# Aoc2, Amine oxidase [copper-containing] 2, Mus musculus

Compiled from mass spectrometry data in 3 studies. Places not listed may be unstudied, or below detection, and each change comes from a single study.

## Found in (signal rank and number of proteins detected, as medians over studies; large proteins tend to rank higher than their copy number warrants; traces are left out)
colon (Mus musculus with Citrobacter rodentium); rank 1700 of 4700 (1 study)
cardiomyocytes; rank 2900 of 5500 (1 study)

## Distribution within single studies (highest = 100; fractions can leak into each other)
fractions of 4T1 cells: small extracellular vesicles 100, 2800 g pellet 53, large extracellular vesicles 16, blebbisomes 6